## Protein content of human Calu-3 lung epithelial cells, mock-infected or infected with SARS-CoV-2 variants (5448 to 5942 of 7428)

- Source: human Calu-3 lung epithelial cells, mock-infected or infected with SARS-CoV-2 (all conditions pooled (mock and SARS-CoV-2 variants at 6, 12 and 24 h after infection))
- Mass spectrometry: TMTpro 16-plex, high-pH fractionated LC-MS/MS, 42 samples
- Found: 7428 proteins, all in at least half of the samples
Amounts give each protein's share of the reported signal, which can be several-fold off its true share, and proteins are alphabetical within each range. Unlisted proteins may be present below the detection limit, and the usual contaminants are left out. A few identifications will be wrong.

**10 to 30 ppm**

| symbol | protein name |
| --- | --- |
| ABHD6 | Monoacylglycerol lipase ABHD6 |
| ABL2 | Tyrosine-protein kinase ABL2 |
| ABT1 | Activator of basal transcription 1 |
| ACTBL2 | Beta-actin-like protein 2 |
| ACTR5 | Actin-related protein 5 |
| ACTR6 | Actin-related protein 6 |
| ADCK5 | Uncharacterized aarF domain-containing protein kinase 5 |
| ADGRF1 | Adhesion G-protein coupled receptor F1 |
| ADIPOR1 | Adiponectin receptor protein 1 |
| AGAP3 | Arf-GAP with GTPase, ANK repeat and PH domain-containing protein 3 |
| AIRIM | AFG2-interacting ribosome maturation factor |
| AKAP11 | A-kinase anchor protein 11 |
| ALDH3B1 | Aldehyde dehydrogenase family 3 member B1 |
| ALG9 | Alpha-1,2-mannosyltransferase ALG9 |
| ALS2 | Alsin |
| ANAPC2 | Anaphase-promoting complex subunit 2 |
| ANGEL2 | Protein angel homolog 2 |
| ANKRD11 | Ankyrin repeat domain-containing protein 11 |
| ANKRD54 | Ankyrin repeat domain-containing protein 54 |
| ANKS3 | Ankyrin repeat and SAM domain-containing protein 3 |
| ANTXR2 | Anthrax toxin receptor 2 |
| APC | Adenomatous polyposis coli protein |
| ARHGEF10 | Rho guanine nucleotide exchange factor 10 |
| ARHGEF10L | Rho guanine nucleotide exchange factor 10-like protein |
| ARL15 | ADP-ribosylation factor-like protein 15 |
| ARL5B | ADP-ribosylation factor-like protein 5B |
| ARNT | Aryl hydrocarbon receptor nuclear translocator |
| ARSD | Arylsulfatase D |
| ASB1 | Ankyrin repeat and SOCS box protein 1 |
| ASDURF | ASNSD1 upstream open reading frame protein |
| ASPM | Abnormal spindle-like microcephaly-associated protein |
| ATG2B | Autophagy-related protein 2 homolog B |
| ATP5PF | ATP synthase peripheral stalk subunit F6, mitochondrial |
| ATRIP | ATR-interacting protein |
| B3GNT2 | N-acetyllactosaminide beta-1,3-N-acetylglucosaminyltransferase 2 |
| B4GALT7 | Beta-1,4-galactosyltransferase 7 |
| BAD | Bcl2-associated agonist of cell death |
| BAG1 | BAG family molecular chaperone regulator 1 |
| BAK1 | Bcl-2 homologous antagonist/killer |
| BCAS1 | Breast carcinoma-amplified sequence 1 |
| BCKDHB | 2-oxoisovalerate dehydrogenase subunit beta, mitochondrial |
| BCO1 | Beta,beta-carotene 15,15'-dioxygenase |
| BDH2 | Dehydrogenase/reductase SDR family member 6 |
| BET1 | BET1 homolog |
| BET1L | BET1-like protein |
| BLM | RecQ-like DNA helicase BLM |
| BLOC1S3 | Biogenesis of lysosome-related organelles complex 1 subunit 3 |
| BLTP3B | Bridge-like lipid transfer protein family member 3B |
| BMPR2 | Bone morphogenetic protein receptor type-2 |
| BOLA3 | BolA-like protein 3 |
| BORCS5 | BLOC-1-related complex subunit 5 |
| BRD7 | Bromodomain-containing protein 7 |
| BRPF1 | Peregrin |
| BTN2A1 | Butyrophilin subfamily 2 member A1 |
| BTN3A3 | Butyrophilin subfamily 3 member A3 |
| C14orf119 | Uncharacterized protein C14orf119 |
| C19orf25 | UPF0449 protein C19orf25 |
| C1orf174 | UPF0688 protein C1orf174 |
| C5orf22 | UPF0489 protein C5orf22 |
| CACNA2D1 | Voltage-dependent calcium channel subunit alpha-2/delta-1 |
| CADM4 | Cell adhesion molecule 4 |
| CARD19 | Caspase recruitment domain-containing protein 19 |
| CARNMT1 | Carnosine N-methyltransferase |
| CBR3 | Carbonyl reductase [NADPH] 3 |
| CBR4 | 3-oxoacyl-[acyl-carrier-protein] reductase |
| CBX6 | Chromobox protein homolog 6 |
| CCDC97 | Coiled-coil domain-containing protein 97 |
| CCNYL1 | Cyclin-Y-like protein 1 |
| CCP110 | Centriolar coiled-coil protein of 110 kDa |
| CDCA5 | Sororin |
| CDK2AP1 | Cyclin-dependent kinase 2-associated protein 1 |
| CENPU | Centromere protein U |
| CGREF1 | Cell growth regulator with EF hand domain protein 1 |
| CHCHD6 | MICOS complex subunit MIC25 |
| CHKA | Choline kinase alpha |
| CHML | Rab proteins geranylgeranyltransferase component A 2 |
| CKB | Creatine kinase B-type |
| CLDN4 | Claudin-4 |
| CLK3 | Dual specificity protein kinase CLK3 |
| CLTRN | Collectrin |
| CMTM6 | CKLF-like MARVEL transmembrane domain-containing protein 6 |
| CNOT6 | CCR4-NOT transcription complex subunit 6 |
| COMMD1 | COMM domain-containing protein 1 |
| COMMD6 | COMM domain-containing protein 6 |
| COMMD8 | COMM domain-containing protein 8 |
| COX19 | Cytochrome c oxidase assembly protein COX19 |
| CRIP1 | Cysteine-rich protein 1 |
| CRTC1 | CREB-regulated transcription coactivator 1 |
| CRYBG3 | Very large A-kinase anchor protein |
| CSNK1G3 | Casein kinase I isoform gamma-3 |
| CSRP2 | Cysteine and glycine-rich protein 2 |
| CTDNEP1 | CTD nuclear envelope phosphatase 1 |
| CTSL | Procathepsin L |
| CUTC | Copper homeostasis protein cutC homolog |
| CXXC1 | CXXC-type zinc finger protein 1 |
| DCAF11 | DDB1- and CUL4-associated factor 11 |
| DCAF5 | DDB1- and CUL4-associated factor 5 |
| DCTN5 | Dynactin subunit 5 |
| DENND4A | C-myc promoter-binding protein |
| DEPDC1B | DEP domain-containing protein 1B |
| DHDDS | Dehydrodolichyl diphosphate synthase complex subunit DHDDS |
| DHRS13 | Dehydrogenase/reductase SDR family member 13 |
| DHRS9 | Dehydrogenase/reductase SDR family member 9 |
| DHRSX | Polyprenol dehydrogenase |
| DHX33 | ATP-dependent RNA helicase DHX33 |
| DHX40 | Probable ATP-dependent RNA helicase DHX40 |
| DLG5 | Disks large homolog 5 |
| DMAC2 | Distal membrane-arm assembly complex protein 2 |
| DNAJB5 | DnaJ homolog subfamily B member 5 |
| DNASE1L1 | Deoxyribonuclease-1-like 1 |
| DPH2 | 2-(3-amino-3-carboxypropyl)histidine synthase subunit 2 |
| DPY30 | Protein dpy-30 homolog |
| DROSHA | Ribonuclease 3 |
| DSCC1 | Sister chromatid cohesion protein DCC1 |
| DXO | Decapping and exoribonuclease protein |
| DYNLT1 | Dynein light chain Tctex-type 1 |
| EBAG9 | Receptor-binding cancer antigen expressed on SiSo cells |
| EFCAB14 | EF-hand calcium-binding domain-containing protein 14 |
| EFNB1 | Ephrin-B1 |
| EHMT1 | Histone-lysine N-methyltransferase EHMT1 |
| EI24 | Etoposide-induced protein 2.4 homolog |
| EIF2AK3 | Eukaryotic translation initiation factor 2-alpha kinase 3 |
| EIF5A2 | Eukaryotic translation initiation factor 5A-2 |
| ELP5 | Elongator complex protein 5 |
| EPB41L4A | Band 4.1-like protein 4A |
| ERICH1 | Glutamate-rich protein 1 |
| ERVK3-1 | Endogenous retrovirus group K3 member 1 |
| ETS1 | Protein C-ets-1 |
| EZH2 | Histone-lysine N-methyltransferase EZH2 |
| F8A1 | 40-kDa huntingtin-associated protein |
| FADS1 | Acyl-CoA (8-3)-desaturase |
| FAM118A | Protein FAM118A |
| FAM169A | Soluble lamin-associated protein of 75 kDa |
| FAM241B | Protein FAM241B |
| FAM3A | Protein FAM3A |
| FAM98C | Protein FAM98C |
| FBRS | Probable fibrosin-1 |
| FBXO3 | F-box only protein 3 |
| FBXO38 | F-box only protein 38 |
| FBXW11 | F-box/WD repeat-containing protein 11 |
| FCGRT | IgG receptor FcRn large subunit p51 |
| FEM1C | Protein fem-1 homolog C |
| FGFR4 | Fibroblast growth factor receptor 4 |
| FHIP1B | FHF complex subunit HOOK-interacting protein 1B |
| FHIT | Bis(5'-adenosyl)-triphosphatase |
| FITM2 | Acyl-coenzyme A diphosphatase FITM2 |
| FKBPL | FK506-binding protein-like |
| FMNL2 | Formin-like protein 2 |
| FOCAD | Focadhesin |
| FOSL1 | Fos-related antigen 1 |
| FOSL2 | Fos-related antigen 2 |
| FOXJ3 | Forkhead box protein J3 |
| FOXO1 | Forkhead box protein O1 |
| FPGS | Folylpolyglutamate synthase, mitochondrial |
| FXN | Frataxin, mitochondrial |
| FYB1 | FYN-binding protein 1 |
| FZD2 | Frizzled-2 |
| GATM | Glycine amidinotransferase, mitochondrial |
| GEMIN2 | Gem-associated protein 2 |
| GEN1 | Flap endonuclease GEN homolog 1 |
| GIT2 | ARF GTPase-activating protein GIT2 |
| GJB1 | Gap junction beta-1 protein |
| GLB1L2 | Beta-galactosidase-1-like protein 2 |
| GLCE | D-glucuronyl C5-epimerase |
| GLIPR1 | Glioma pathogenesis-related protein 1 |
| GLT8D1 | Glycosyltransferase 8 domain-containing protein 1 |
| GMEB2 | Glucocorticoid modulatory element-binding protein 2 |
| GNAI1 | Guanine nucleotide-binding protein G(i) subunit alpha-1 |
| GNAQ | Guanine nucleotide-binding protein G(q) subunit alpha |
| GNB4 | Guanine nucleotide-binding protein subunit beta-4 |
| GPATCH11 | G patch domain-containing protein 11 |
| GPN2 | GPN-loop GTPase 2 |
| GRAMD2B | GRAM domain-containing protein 2B |
| GRN | Progranulin |
| GRPEL2 | GrpE protein homolog 2, mitochondrial |
| GSDME | Gasdermin-E |
| GUCY1A1 | Guanylate cyclase soluble subunit alpha-1 |
| GUF1 | Translation factor GUF1, mitochondrial |
| H2AC21 | Histone H2A type 2-B |
| HAUS5 | HAUS augmin-like complex subunit 5 |
| HDAC10 | Polyamine deacetylase HDAC10 |
| HDAC4 | Histone deacetylase 4 |
| HDAC8 | Histone deacetylase 8 |
| HDDC2 | 5'-deoxynucleotidase HDDC2 |
| HEMK2 | Methyltransferase HEMK2 |
| HERPUD2 | Homocysteine-responsive endoplasmic reticulum-resident ubiquitin-like domain member 2 protein |
| HINT3 | Adenosine 5'-monophosphoramidase HINT3 |
| HLA-E | HLA class I histocompatibility antigen, alpha chain E |
| HMGN2 | Non-histone chromosomal protein HMG-17 |
| HOMEZ | Homeobox and leucine zipper protein Homez |
| HSD17B2 | 17-beta-hydroxysteroid dehydrogenase type 2 |
| IFNGR1 | Interferon gamma receptor 1 |
| IFT122 | Intraflagellar transport protein 122 homolog |
| IFT20 | Intraflagellar transport protein 20 homolog |
| INPP4A | Inositol polyphosphate-4-phosphatase type I A |
| IRF2 | Interferon regulatory factor 2 |
| JUN | Transcription factor Jun |
| KANSL3 | KAT8 regulatory NSL complex subunit 3 |
| KAT2A | Histone acetyltransferase KAT2A |
| KCTD3 | BTB/POZ domain-containing protein KCTD3 |
| KDM4A | Lysine-specific demethylase 4A |
| KDM5A | Lysine-specific demethylase 5A |
| KHNYN | Protein KHNYN |
| KIF18A | Kinesin-like protein KIF18A |
| KLHL22 | Kelch-like protein 22 |
| L3MBTL3 | Lethal(3)malignant brain tumor-like protein 3 |
| LAMTOR3 | Ragulator complex protein LAMTOR3 |
| LDAF1 | Lipid droplet assembly factor 1 |
| LENG1 | Leukocyte receptor cluster member 1 |
| LHPP | Phospholysine phosphohistidine inorganic pyrophosphate phosphatase |
| LPCAT4 | Lysophospholipid acyltransferase LPCAT4 |
| LPIN3 | Phosphatidate phosphatase LPIN3 |
| LSM5 | U6 snRNA-associated Sm-like protein LSm5 |
| LYRM2 | LYR motif-containing protein 2 |
| LYZ | Lysozyme C |
| LZTR1 | Leucine-zipper-like transcriptional regulator 1 |
| MAD2L1BP | MAD2L1-binding protein |
| MADD | MAP kinase-activating death domain protein |
| MAEA | E3 ubiquitin-protein transferase MAEA |
| MAN2C1 | Alpha-mannosidase 2C1 |
| MAP3K6 | Mitogen-activated protein kinase kinase kinase 6 |
| MAP7D3 | MAP7 domain-containing protein 3 |
| MAPK4 | Mitogen-activated protein kinase 4 |
| MAPK7 | Mitogen-activated protein kinase 7 |
| MARCHF5 | E3 ubiquitin-protein ligase MARCHF5 |
| MAU2 | MAU2 chromatid cohesion factor homolog |
| MBD3 | Methyl-CpG-binding domain protein 3 |
| MBNL2 | Muscleblind-like protein 2 |
| MBOAT2 | Membrane-bound glycerophospholipid O-acyltransferase 2 |
| MCRS1 | Microspherule protein 1 |
| MED13 | Mediator of RNA polymerase II transcription subunit 13 |
| MED27 | Mediator of RNA polymerase II transcription subunit 27 |
| MELTF | Melanotransferrin |
| METTL8 | tRNA N(3)-cytidine methyltransferase METTL8, mitochondrial |
| METTL9 | Protein-L-histidine N-pros-methyltransferase |
| MEX3C | RNA-binding E3 ubiquitin-protein ligase MEX3C |
| MFGE8 | Lactadherin |
| MGMT | Methylated-DNA--protein-cysteine methyltransferase |
| MICB | MHC class I polypeptide-related sequence B |
| MKNK1 | MAP kinase-interacting serine/threonine-protein kinase 1 |
| MLF2 | Myeloid leukemia factor 2 |
| MLST8 | Target of rapamycin complex subunit LST8 |
| MMAA | Methylmalonic aciduria type A protein, mitochondrial |
| MMS22L | Protein MMS22-like |
| MOB3A | MOB kinase activator 3A |
| MPDU1 | Mannose-P-dolichol utilization defect 1 protein |
| MPP7 | MAGUK p55 subfamily member 7 |
| MRGBP | MRG/MORF4L-binding protein |
| MRM3 | rRNA methyltransferase 3, mitochondrial |
| MRPL18 | Large ribosomal subunit protein uL18m |
| MRPL32 | Large ribosomal subunit protein bL32m |
| MRPL34 | Large ribosomal subunit protein bL34m |
| MSRB2 | Methionine-R-sulfoxide reductase B2, mitochondrial |
| MTARC1 | Mitochondrial amidoxime-reducing component 1 |
| MTFMT | Methionyl-tRNA formyltransferase, mitochondrial |
| MTFR1 | Mitochondrial fission regulator 1 |
| MTNAP1 | Mitochondrial nucleoid-associated protein 1 |
| MTRES1 | Mitochondrial transcription rescue factor 1 |
| MZT2B | Mitotic-spindle organizing protein 2B |
| NAA38 | N-alpha-acetyltransferase 38, NatC auxiliary subunit |
| NAB2 | NGFI-A-binding protein 2 |
| NCAPH2 | Condensin-2 complex subunit H2 |
| NECAP1 | Adaptin ear-binding coat-associated protein 1 |
| NFKBIE | NF-kappa-B inhibitor epsilon |
| NHS | Actin remodeling regulator NHS |
| NMT2 | Glycylpeptide N-tetradecanoyltransferase 2 |
| NOL3 | Nucleolar protein 3 |
| NPHP3 | Nephrocystin-3 |
| NRDE2 | Nuclear exosome regulator NRDE2 |
| NRF1 | Nuclear respiratory factor 1 |
| NRM | Nurim |
| NRP1 | Neuropilin-1 |
| NT5C3B | 7-methylguanosine phosphate-specific 5'-nucleotidase |
| NTN4 | Netrin-4 |
| NUDT4 | Diphosphoinositol polyphosphate phosphohydrolase 2 |
| OCC1 | Overexpressed in colon carcinoma 1 protein |
| OGFOD3 | 2-oxoglutarate and iron-dependent oxygenase domain-containing protein 3 |
| OPLAH | 5-oxoprolinase |
| OTULINL | Inactive ubiquitin thioesterase OTULINL |
| PAN3 | PAN2-PAN3 deadenylation complex subunit PAN3 |
| PANX1 | Pannexin-1 |
| PBLD | Phenazine biosynthesis-like domain-containing protein |
| PBX2 | Pre-B-cell leukemia transcription factor 2 |
| PCTP | Phosphatidylcholine transfer protein |
| PDE8A | High affinity cAMP-specific and IBMX-insensitive 3',5'-cyclic phosphodiesterase 8A |
| PDK2 | [Pyruvate dehydrogenase (acetyl-transferring)] kinase isozyme 2, mitochondrial |
| PEX6 | Peroxisomal ATPase PEX6 |
| PGPEP1 | Pyroglutamyl-peptidase 1 |
| PHF10 | PHD finger protein 10 |
| PHF20L1 | PHD finger protein 20-like protein 1 |
| PHYKPL | 5-phosphohydroxy-L-lysine phospho-lyase |
| PIK3R2 | Phosphatidylinositol 3-kinase regulatory subunit beta |
| PIKFYVE | 1-phosphatidylinositol 3-phosphate 5-kinase |
| PKMYT1 | Membrane-associated tyrosine- and threonine-specific cdc2-inhibitory kinase |
| PLA2G15 | Lysosomal phospholipase A and acyltransferase |
| PLEKHA4 | Pleckstrin homology domain-containing family A member 4 |
| PLEKHS1 | Pleckstrin homology domain-containing family S member 1 |
| PLPP2 | Phospholipid phosphatase 2 |
| PLXND1 | Plexin-D1 |
| POGLUT1 | Protein O-glucosyltransferase 1 |
| POLD4 | DNA polymerase delta subunit 4 |
| POLE3 | DNA polymerase epsilon subunit 3 |
| POLR2D | DNA-directed RNA polymerase II subunit RPB4 |
| POLR2F | DNA-directed RNA polymerases I, II, and III subunit RPABC2 |
| POLR2I | DNA-directed RNA polymerase II subunit RPB9 |
| POLR2M | DNA-directed RNA polymerase II subunit GRINL1A |
| POP7 | Ribonuclease P protein subunit p20 |
| PPCDC | Phosphopantothenoylcysteine decarboxylase |
| PPM1F | Protein phosphatase 1F |
| PPM1L | Protein phosphatase 1L |
| PPP1R14B | Protein phosphatase 1 regulatory subunit 14B |
| PPP1R3B | Protein phosphatase 1 regulatory subunit 3B |
| PPP2R5B | Serine/threonine-protein phosphatase 2A 56 kDa regulatory subunit beta isoform |
| PRKACB | cAMP-dependent protein kinase catalytic subunit beta |
| PRMT7 | Protein arginine N-methyltransferase 7 |
| PRR12 | Proline-rich protein 12 |
| PRR14 | Proline-rich protein 14 |
| PRSS8 | Prostasin |
| PSMG4 | Proteasome assembly chaperone 4 |
| PTCD1 | Pentatricopeptide repeat-containing protein 1, mitochondrial |
| PTCD2 | Pentatricopeptide repeat-containing protein 2, mitochondrial |
| PTDSS1 | Phosphatidylserine synthase 1 |
| PTGFRN | Prostaglandin F2 receptor negative regulator |
| PTK6 | Protein-tyrosine kinase 6 |
| PTPMT1 | Phosphatidylglycerophosphatase and protein-tyrosine phosphatase 1 |
| PTPRB | Receptor-type tyrosine-protein phosphatase beta |
| PUM2 | Pumilio homolog 2 |
| PUS10 | tRNA pseudouridine synthase Pus10 |
| PUS3 | tRNA pseudouridine(38/39) synthase |
| PXMP2 | Peroxisomal membrane protein 2 |
| PYGO2 | Pygopus homolog 2 |
| RAB20 | Ras-related protein Rab-20 |
| RAB3D | Ras-related protein Rab-3D |
| RAB4B | Ras-related protein Rab-4B |
| RAB5IF | GEL complex subunit OPTI |
| RANBP17 | Ran-binding protein 17 |
| RANBP9 | Ran-binding protein 9 |
| RAP1GAP2 | Rap1 GTPase-activating protein 2 |
| RASSF7 | Ras association domain-containing protein 7 |
| RBBP9 | Serine hydrolase RBBP9 |
| RBX1 | E3 ubiquitin-protein ligase RBX1 |
| RERE | Arginine-glutamic acid dipeptide repeats protein |
| RETREG3 | Reticulophagy regulator 3 |
| RFT1 | Man(5)GlcNAc(2)-PP-dolichol translocation protein RFT1 |
| RHOB | Rho-related GTP-binding protein RhoB |
| RHOF | Rho-related GTP-binding protein RhoF |
| RIN1 | Ras and Rab interactor 1 |
| RMND5A | E3 ubiquitin-protein transferase RMND5A |
| RNF13 | E3 ubiquitin-protein ligase RNF13 |
| RNF14 | E3 ubiquitin-protein ligase RNF14 |
| RNPC3 | RNA-binding region-containing protein 3 |
| ROR1 | Inactive tyrosine-protein kinase transmembrane receptor ROR1 |
| RPE | Ribulose-phosphate 3-epimerase |
| RPP25 | Ribonuclease P protein subunit p25 |
| RPP38 | Ribonuclease P protein subunit p38 |
| RPS6KB1 | Ribosomal protein S6 kinase beta-1 |
| RPS6KB2 | Ribosomal protein S6 kinase beta-2 |
| RPUSD3 | Mitochondrial mRNA pseudouridine synthase RPUSD3 |
| RSAD2 | S-adenosylmethionine-dependent nucleotide dehydratase RSAD2 |
| RSBN1 | Lysine-specific demethylase 9 |
| RTKN2 | Rhotekin-2 |
| S100A2 | Protein S100-A2 |
| SAP30 | Histone deacetylase complex subunit SAP30 |
| SCAPER | S phase cyclin A-associated protein in the endoplasmic reticulum |
| SCFD2 | Sec1 family domain-containing protein 2 |
| SCRN2 | Secernin-2 |
| SEC14L3 | SEC14-like protein 3 |
| SEC22A | Vesicle-trafficking protein SEC22a |
| SELENOF | Selenoprotein F |
| SELENOO | Protein adenylyltransferase SelO, mitochondrial |
| SELENOT | Thioredoxin reductase-like selenoprotein T |
| SENP8 | Sentrin-specific protease 8 |
| SERF2 | Small EDRK-rich factor 2 |
| SERINC3 | Serine incorporator 3 |
| SGSM3 | Small G protein signaling modulator 3 |
| SHFL | Shiftless antiviral inhibitor of ribosomal frameshifting protein |
| SHPK | Sedoheptulokinase |
| SIAE | Sialate O-acetylesterase |
| SIGIRR | Single Ig IL-1-related receptor |
| SIPA1L1 | Signal-induced proliferation-associated 1-like protein 1 |
| SKA1 | SKA complex subunit 1 |
| SKA2 | Spindle and kinetochore-associated protein 2 |
| SLC16A5 | Monocarboxylate transporter 6 |
| SLC16A7 | Monocarboxylate transporter 2 |
| SLC30A6 | Zinc transporter 6 |
| SLC34A2 | Sodium-dependent phosphate transport protein 2B |
| SLC35A2 | UDP-galactose translocator |
| SLC39A14 | Metal cation symporter ZIP14 |
| SLC41A3 | Solute carrier family 41 member 3 |
| SLC7A11 | Cystine/glutamate transporter |
| SLC9A1 | Sodium/hydrogen exchanger 1 |
| SLC9A6 | Sodium/hydrogen exchanger 6 |
| SMARCD1 | SWI/SNF-related matrix-associated actin-dependent regulator of chromatin subfamily D member 1 |
| SNX11 | Sorting nexin-11 |
| SPINK1 | Serine protease inhibitor Kazal-type 1 |
| SPOUT1 | 28S rRNA (uridine-N(3))-methyltransferase |
| SRD5A3 | Polyprenal reductase |
| SSH1 | Protein phosphatase Slingshot homolog 1 |
| SSU72 | RNA polymerase II subunit A C-terminal domain phosphatase SSU72 |
| STEAP1 | STEAP1 protein |
| STIL | SCL-interrupting locus protein |
| STK16 | Serine/threonine-protein kinase 16 |
| STK17A | Serine/threonine-protein kinase 17A |
| STK32C | Serine/threonine-protein kinase 32C |
| STX10 | Syntaxin-10 |
| STX8 | Syntaxin-8 |
| STXBP4 | Syntaxin-binding protein 4 |
| SUOX | Sulfite oxidase, mitochondrial |
| SUPT20H | Transcription factor SPT20 homolog |
| SYF2 | Pre-mRNA-splicing factor SYF2 |
| SZRD1 | SUZ RNA-binding domain-containing |
| TAB3 | TGF-beta-activated kinase 1 and MAP3K7-binding protein 3 |
| TAF12 | Transcription initiation factor TFIID subunit 12 |
| TANGO6 | Transport and Golgi organization protein 6 homolog |
| TAPBPL | Tapasin-related protein |
| TBCK | TBC domain-containing protein kinase-like protein |
| TCEAL1 | Transcription elongation factor A protein-like 1 |
| TEAD1 | Transcriptional enhancer factor TEF-1 |
| THAP11 | THAP domain-containing protein 11 |
| THAP12 | 52 kDa repressor of the inhibitor of the protein kinase |
| THUMPD2 | U6 snRNA (guanine-N(2))-methyltransferase THUMPD2 |
| TIMP1 | Metalloproteinase inhibitor 1 |
| TLK2 | Serine/threonine-protein kinase tousled-like 2 |
| TM7SF2 | Delta(14)-sterol reductase TM7SF2 |
| TMBIM6 | Bax inhibitor 1 |
| TMEM102 | Transmembrane protein 102 |
| TMEM11 | Transmembrane protein 11, mitochondrial |
| TMEM126B | Complex I assembly factor TMEM126B, mitochondrial |
| TMEM131 | Transmembrane protein 131 |
| TMEM14C | Transmembrane protein 14C |
| TMEM186 | Transmembrane protein 186 |
| TMEM19 | Transmembrane protein 19 |
| TMEM201 | Transmembrane protein 201 |
| TMEM30B | Cell cycle control protein 50B |
| TMEM38A | Trimeric intracellular cation channel type A |
| TMEM41A | Transmembrane protein 41A |
| TMEM41B | Transmembrane protein 41B |
| TMEM59 | Transmembrane protein 59 |
| TMUB1 | Transmembrane and ubiquitin-like domain-containing protein 1 |
| TNC | Tenascin |
| TNK1 | Non-receptor tyrosine-protein kinase TNK1 |
| TP53I11 | Tumor protein p53-inducible protein 11 |
| TPCN1 | Two pore channel protein 1 |
| TRAF4 | TNF receptor-associated factor 4 |
| TRAF7 | E3 ubiquitin-protein ligase TRAF7 |
| TRAFD1 | TRAF-type zinc finger domain-containing protein 1 |
| TRAPPC2B | Trafficking protein particle complex subunit 2B |
| TRIM22 | E3 ubiquitin-protein ligase TRIM22 |
| TRIM32 | E3 ubiquitin-protein ligase TRIM32 |
| TRIM65 | E3 ubiquitin-protein ligase TRIM65 |
| TRNAU1AP | tRNA selenocysteine 1-associated protein 1 |
| TRPM4 | Transient receptor potential cation channel subfamily M member 4 |
| TSC22D4 | TSC22 domain family protein 4 |
| TSR2 | Pre-rRNA-processing protein TSR2 homolog |
| TTC17 | Tetratricopeptide repeat protein 17 |
| TTC7A | Tetratricopeptide repeat protein 7A |
| TVP23C | Golgi apparatus membrane protein TVP23 homolog C |
| TXNDC11 | Thioredoxin domain-containing protein 11 |
| TXNRD3 | Thioredoxin reductase 3 |
| TYMS | Thymidylate synthase |
| UBA52 | Ubiquitin-ribosomal protein eL40 fusion protein |
| UBE2J1 | Ubiquitin-conjugating enzyme E2 J1 |
| UBE2T | Ubiquitin-conjugating enzyme E2 T |
| UBIAD1 | UbiA prenyltransferase domain-containing protein 1 |
| UBL5 | Ubiquitin-like protein 5 |
| UBP1 | Upstream-binding protein 1 |
| UBR3 | E3 ubiquitin-protein ligase UBR3 |
| UNK | RING finger protein unkempt homolog |
| USP33 | Ubiquitin carboxyl-terminal hydrolase 33 |
| USP42 | Ubiquitin carboxyl-terminal hydrolase 42 |
| UTP23 | rRNA-processing protein UTP23 homolog |
| VGLL4 | Transcription cofactor vestigial-like protein 4 |
| VKORC1L1 | Vitamin K epoxide reductase complex subunit 1-like protein 1 |
| VPS72 | Vacuolar protein sorting-associated protein 72 homolog |
| VRK3 | Serine/threonine-protein kinase VRK3 |
| WASHC3 | WASH complex subunit 3 |
| WDCP | WD repeat and coiled-coil-containing protein |
| WDR35 | WD repeat-containing protein 35 |
| WDR59 | GATOR2 complex protein WDR59 |
| WIZ | Protein Wiz |
| XYLB | Xylulose kinase |
| YEATS2 | YEATS domain-containing protein 2 |
| YIF1B | Protein YIF1B |
| YIPF6 | Protein YIPF6 |
| YRDC | Threonylcarbamoyl-AMP synthase |
| ZDHHC3 | Palmitoyltransferase ZDHHC3 |
| ZFP91 | E3 ubiquitin-protein ligase ZFP91 |
| ZFYVE21 | Zinc finger FYVE domain-containing protein 21 |
| ZNF385A | Zinc finger protein 385A |
| ZNF574 | Zinc finger protein 574 |
| ZNF593 | Zinc finger protein 593 |
| ZNF787 | Zinc finger protein 787 |
| ZNRD2 | Protein ZNRD2 |
| ZNRF2 | E3 ubiquitin-protein ligase ZNRF2 |
| ZWINT | Outer kinetochore KNL1 complex subunit ZWINT |